== Tasor2 (Protein TASOR 2), Mus musculus ==

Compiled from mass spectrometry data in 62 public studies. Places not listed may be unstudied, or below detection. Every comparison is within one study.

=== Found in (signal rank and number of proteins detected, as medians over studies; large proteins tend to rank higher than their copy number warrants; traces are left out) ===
• cortical GFP-negative cells | #520 of 4700 (1 study)
• spermatogonia | #1900 of 7300 (1 study)
• round spermatids | #2000 of 6100 (2 studies, 1500 to 2400)
• spermatocytes | #2600 of 7000 (1 study)
• B16-F10 cells | #2800 of 7400 (1 study)
• E0771 cells | #2800 of 6000 (1 study)
• MH22a cells | #2900 of 6300 (1 study)
• MIN6 cells | #3500 of 8300 (1 study)
• NIH-3T3 cells | #3000 of 5700 (1 study)
• embryonic fibroblasts | #3500 of 7100 (4 studies, 2400 to 5700)
• gastruloids | #3100 of 4400 (1 study)
• Th2 cells | #3900 of 7200 (1 study)
• MutuDC cells | #3700 of 6400 (1 study)
• ML-1 cells | #3900 of 7000 (1 study)
• CD8+ T cells | #4200 of 7700 (3 studies, 3000 to 5400)
• hepatoma cells | #4400 of 8600 (1 study)
• testis | #4500 of 8400 (3 studies, 3800 to 4700)
• embryonic stem cells | #4200 of 7000 (6 studies, 1300 to 4800)
• embryo | #3800 of 5700 (1 study)
• colon epithelial cells | #4500 of 7700 (1 study)
• Hepa 1-6 cells | #4800 of 7800 (1 study)
• pancreas | #4900 of 7900 (1 study)
• IMG microglial cells | #5000 of 8100 (1 study)
• B cells | #4600 of 7100 (2 studies, 4500 to 4800)
• blood progenitor cells | #5100 of 8300 (1 study)
• somites | #4800 of 7500 (1 study)
• CD4+ T cells | #4800 of 7200 (2 studies, 4700 to 4800)
• T cells | #5000 of 7400 (1 study)
• anterior presomitic mesoderm | #5100 of 7500 (1 study)
• posterior presomitic mesoderm | #5100 of 7400 (1 study)
• embryo head | #5200 of 7400 (1 study)

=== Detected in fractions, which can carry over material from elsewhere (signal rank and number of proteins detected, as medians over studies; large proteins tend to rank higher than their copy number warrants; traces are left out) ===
• prefrontal cortex, synaptic membranes | #220 of 3100 (1 study)
• striatum, synaptic membranes | #230 of 3000 (1 study)
• hippocampus, synaptic membranes | #260 of 2900 (1 study)
• cerebellum, synaptic membranes | #300 of 3000 (1 study)
• embryonic stem cells, mitotic chromosomes | #480 of 3100 (1 study)
• embryonic stem cells, chromatin | #1400 of 6100 (2 studies, 1000 to 1700)

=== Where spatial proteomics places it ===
• cytoplasm | liver

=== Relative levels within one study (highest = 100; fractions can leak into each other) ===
• liver 100, kidney 20, brain 7
• brain 100, large intestine 45
• fractions of neural stem cells: nucleus 100, cytosol 12, whole 9

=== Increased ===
• activated vs naive — primary B cells from mouse lymph nodes — 4.2x (n=3)
• LPS and IL-4 (24 h) vs naive — CD19+ B cells sorted from lymph nodes of adult C57BL/6 mice — 3.2x (n=3)
• CD3/CD28 activation for 24 h vs non-stimulated, empty vector — primary CD4+ T cells from mice transduced with an empty vector — 1.5x (n=4)
• CD3/CD28 activation for 48 h vs non-stimulated, empty vector — primary CD4+ T cells from mice transduced with an empty vector — 2x (n=4)
• CD3/CD28 stimulation for 48 h vs not stimulated, Foxk1 knockout — CD8+ T cells from wild-type mice — 2.3x (n=4)
• CRM12 C. rodentium-attached cells (6 dpi) vs uninfected — EpCAM+ colonic epithelial cells sorted from distal colon of C57BL/6 mice — 1.4x (n=3)
• CYLD-deficient vs wild-type, day 4 of reprogramming — mouse embryonic fibroblasts and early iPSC colonies during reprogramming with Yamanaka factors — 2.1x (n=3)
• day 3 vs day 0 of reprogramming, CYLD-deficient — mouse embryonic fibroblasts and early iPSC colonies during reprogramming with Yamanaka factors — 2.2x (n=3)
• 48 h of epiblast-like cell induction vs untreated — mouse embryonic stem cells (E14TG2a) differentiated towards epiblast-like cells — 7.5x (n=4)
• 72 h of epiblast-like cell induction vs untreated — mouse embryonic stem cells (E14TG2a) differentiated towards epiblast-like cells — 11x (n=4)
• LPS (24 h) vs untreated, in MARCKS knockout cells — immortalized mouse macrophages with CRISPR MARCKS knockout — 6.3x (n=3)
• round spermatids vs late diplotene spermatocytes — sorted male germ cells from mouse testis — 19x (n=3)

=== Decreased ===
• Myc knockout vs control — splenic follicular B cells from mice, sorted and activated in culture with anti-IgM and IL-4 for 24 h — 1.7x (n=3)
• anti-CD40 + IL-4 (40 h) vs naive — B cells purified from lymph nodes of adult C57BL/6 mice — 1.7x (n=3)
• anti-IgM (40 h) vs naive — B cells purified from lymph nodes of adult C57BL/6 mice — 2.5x (n=3)
• anti-IgM + anti-CD40 (40 h) vs naive — B cells purified from lymph nodes of adult C57BL/6 mice — 2.1x (n=3)
• anti-IgM + anti-CD40 + IL-4 (40 h) vs naive — B cells purified from lymph nodes of adult C57BL/6 mice — 1.6x (n=3)
• 2i + LIF medium vs serum + LIF medium — chromatin purified by SPACE from 46C mouse embryonic stem cells — 3.3x (n=2)
• Ctu1 knockout vs control, both with 50 nM rapamycin — mouse EPP2 pancreatic cancer cells with doxycycline-induced Cas9 — 1.8x (n=5)
• Elp3 knockout vs control, both with 50 nM rapamycin — mouse EPP2 pancreatic cancer cells with doxycycline-induced Cas9 — 1.7x (n=5)
• 50 nM rapamycin (40 h) vs DMSO in Ctu1 knockout cells — mouse EPP2 pancreatic cancer cells with doxycycline-induced Cas9 — 1.6x (n=5)
• fast food-mimicking diet vs low-fat diet, both at 22 °C for 24 weeks — liver of adult male mice — 2x (n=6)
• IgE and IL-33 vs untreated — cultured primary mouse mast cells — 1.9x (n=4)
• IL-4 and IL-33 vs untreated — cultured primary mouse mast cells — 1.8x (n=4)
• IgE, IL-4 and IL-33 vs untreated — cultured primary mouse mast cells — quantified only in untreated (n=4)
• early diplotene vs late pachytene spermatocytes — sorted male germ cells from mouse testis — 2.6x (n=3)

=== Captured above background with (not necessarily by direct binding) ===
• flow-sorted mitotic chromosomes vs mitotic lysate pellet — mitotic lysate pellet of metaphase-arrested mouse E14Tg2a embryonic stem cells — 5x (n=3)
• emGFP-RBM15 pull-down (doxycycline-induced) vs uninduced control pull-down — anti-GFP pull-downs from nuclear extracts of mouse embryonic stem cells carrying inducible emGFP-RBM15 — 8.1x (n=2)
• H3K9me3-targeted ProtA-Turbo vs IgG-targeted control, in Suv39h wild-type cells — streptavidin pull-downs after antibody-targeted ProtA-Turbo biotinylation in mouse embryonic stem cells — 3.4x (n=2)
• H3K9me3-targeted ProtA-Turbo vs IgG-targeted control, in Suv39h1/2 double knockout cells — streptavidin pull-downs after antibody-targeted ProtA-Turbo biotinylation in mouse embryonic stem cells — 2.5x (n=3)
• full-length ZFP57-TurboID pull-down vs TurboID alone — streptavidin pull-downs of biotinylated proteins from nuclei of mouse embryonic stem cells — 2.6x (n=4)
• MCM2-TurboID pull-down vs control — streptavidin pull-downs of biotinylated proteins from S-phase synchronized mouse NIH3T3 cells — quantified only in MCM2 (n=2)
• POLE3-TurboID pull-down vs control — streptavidin pull-downs of biotinylated proteins from S-phase synchronized mouse NIH3T3 cells — quantified only in POLE3 (n=2)

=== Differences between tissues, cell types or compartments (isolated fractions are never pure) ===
• liver vs brain — Mus musculus — 15x higher (n=2)
• nucleus vs whole cell input — mouse neural stem cells — 11x higher (n=4)
• nucleus vs cytosol — mouse neural stem cells — 8.1x higher (n=4)

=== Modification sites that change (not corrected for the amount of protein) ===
• S1374 phosphorylation (Q5DTT3): 72 h of epiblast-like cell induction vs untreated — mouse embryonic stem cells (E14TG2a) differentiated towards epiblast-like cells — 9.9x higher (n=4)
• S1378 phosphorylation (Q5DTT3): 72 h of epiblast-like cell induction vs untreated — mouse embryonic stem cells (E14TG2a) differentiated towards epiblast-like cells — 9.9x higher (n=4)
• S698 phosphorylation (Q5DTT3): 72 h of epiblast-like cell induction vs untreated — mouse embryonic stem cells (E14TG2a) differentiated towards epiblast-like cells — 6.4x higher (n=4)
• S698 phosphorylation (Q5DTT3): 1-NM-PP1 vs DMSO pretreatment, both with 4OHT induction — Erk1-knockout, Erk2-null mouse embryonic stem cells expressing analogue-sensitive Erk2 Q103A and inducible cRAF-ErT2 — 1.3x lower (n=3)
• T697 phosphorylation (Q5DTT3): 1-NM-PP1 vs DMSO pretreatment, both with 4OHT induction — Erk1-knockout, Erk2-null mouse embryonic stem cells expressing analogue-sensitive Erk2 Q103A and inducible cRAF-ErT2 — 1.4x lower (n=3)